**SH2B3 (SH2B adapter protein 3), Homo sapiens**

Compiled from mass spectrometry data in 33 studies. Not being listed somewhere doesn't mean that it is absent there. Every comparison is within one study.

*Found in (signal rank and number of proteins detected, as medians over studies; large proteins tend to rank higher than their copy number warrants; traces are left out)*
- MD55A3 cells: no. 2300 of 7700 (1 study)
- mature monocyte-derived dendritic cells: no. 2100 of 3800 (1 study)
- THP-1 macrophages: no. 2900 of 7100 (1 study)
- melanoma cells: no. 3200 of 7400 (1 study)
- mature monocyte-derived dendritic cells (Homo sapiens with human herpesvirus 1): no. 2300 of 3800 (1 study)
- THP-1 macrophages (Homo sapiens with Vaccinia virus): no. 3300 of 7200 (1 study)
- monocyte-derived mature dendritic cells (Homo sapiens with Human alphaherpesvirus 1): no. 2400 of 3900 (1 study)
- monocyte-derived mature dendritic cells (Homo sapiens with Human alphaherpesvirus 2): no. 2500 of 3800 (1 study)
- LM2 cells: no. 3500 of 7400 (1 study)
- SK-MEL-28 cells: no. 4600 of 11000 (1 study)
- WM239A cells: no. 3800 of 7200 (1 study)
- RKO cells: no. 4100 of 7100 (4 studies, 3400 to 5000)
- U-87 MG cells: no. 5000 of 7900 (2 studies, 4900 to 5100)
- lung endothelial cells: no. 5700 of 8500 (1 study)
- brain endothelial cells: no. 5800 of 8500 (1 study)
- PSN1 cells: no. 6000 of 8900 (1 study)
- aortic endothelial cells: no. 6000 of 8600 (1 study)

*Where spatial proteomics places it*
- cytosol: NCI-H1975 cells

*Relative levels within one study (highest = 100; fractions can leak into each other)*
- skin cancer cell lines 100, pleura cancer cell lines 77, kidney cancer cell lines 71, bone cancer cell lines 58, down to soft tissue cancer cell lines 49

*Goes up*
- chronic BRAF-inhibitor resistant vs parental, both DMSO-treated [human K029A melanoma cells]: 2.6x (n=3)
- CDS2 knockout vs control sgRNA [human SK-MEL-2 melanoma cells]: 1.5x (n=4)

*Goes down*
- vemurafenib (24 h) vs untreated [human A375 melanoma cells]: quantified only in untreated (n=3)
- CR-1-31-B (10 nM, 36 h) vs DMSO [human A375 melanoma cells]: 1.6x (n=4)
- CR-1-31-B (10 nM, 36 h) vs DMSO [BRAF-inhibitor-resistant human A375R melanoma cells selected with PLX4032]: 2x (n=4)
- NCGC-6782 (1 µM, 24 h) vs DMSO [human HT-1080 cells]: 5.2x (n=4)
- hepatocellular carcinoma tumor vs adjacent non-tumor tissue [liver tissue from patients with hepatocellular carcinoma]: 2.4x (n=124)
- CASP3 shRNA vs scrambled shRNA, 3 days after transduction [human MDA-MB-231 breast cancer cells]: 1.5x (n=2)
- MVA infection (12 h) vs mock-infected (12 h) [PMA-differentiated human THP-1 macrophages]: 1.4x (n=2)
- MVA infection with cytosine arabinoside (12 h) vs mock-infected (12 h) [PMA-differentiated human THP-1 macrophages]: 1.4x (n=2)

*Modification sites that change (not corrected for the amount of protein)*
- S103 phosphorylation (Q9UQQ2): cisplatin for 24 h vs untreated, V5-CT45 cells [human OVCAR5 ovarian cancer cells]: quantified only in CT45 untreated (n=4)
- S103 phosphorylation (Q9UQQ2): okadaic acid vs untreated [human retinal pigment epithelial cells]: 1.3x lower (n=3)
- S120 phosphorylation (Q9UQQ2): 10% serum (10 min) vs untreated [human cardiac myocytes (HCM) in culture]: 2.6x lower (n=4)
- S150 phosphorylation (Q9UQQ2): CT45 siRNA vs control siRNA, untreated [human 59M ovarian cancer cells]: 2x lower (n=4)
- S150 phosphorylation (Q9UQQ2): activation for 6 h vs unstimulated [human Jurkat T cells]: 1.5x higher (n=3)
- S150 phosphorylation (Q9UQQ2): activation for 18 h vs unstimulated [human Jurkat T cells]: 2.5x higher (n=3)
- S150 phosphorylation (Q9UQQ2): copanlisib plus subasumstat (24 h) vs vehicle control (24 h) [human pancreatic ductal adenocarcinoma cells]: 1.7x higher (n=3)
- S150 phosphorylation (Q9UQQ2): okadaic acid vs untreated [human retinal pigment epithelial cells]: 1.3x lower (n=3)
- S150 phosphorylation (Q9UQQ2): 2 µM rosiglitazone vs solvent control [differentiated human SGBS adipocytes at day 12]: 2x higher (n=4)
- S150 phosphorylation (Q9UQQ2): LB-100 (4 µM, 12 h) vs untreated [human SW-480 colorectal adenocarcinoma cells]: 2.2x higher (n=4)
- S150 phosphorylation (Q9UQQ2): 10 µM ALGERNON (72 h) vs untreated [human U251 glioblastoma cells]: 2x higher (n=4)
- S245 phosphorylation (Q9UQQ2): SCF (8 min) vs untreated [human skin-derived mast cells cultured from skin]: 3.1x lower (n=3)
- S245 phosphorylation (Q9UQQ2): SCF (30 min) vs untreated [human skin-derived mast cells cultured from skin]: 2.7x lower (n=3)
- S245 phosphorylation (Q9UQQ2): SCF (8 min) vs untreated [human skin-derived mast cells cultured from foreskin tissue]: 3.1x lower (n=3)
- S245 phosphorylation (Q9UQQ2): SCF (30 min) vs untreated [human skin-derived mast cells cultured from foreskin tissue]: 2.7x lower (n=3)
- Y572 phosphorylation (Q9UQQ2): imatinib-resistant ImR vs parental K562, both drug-free [human K562 chronic myeloid leukemia cells and their imatinib-resistant derivative ImR]: 5x higher (n=4)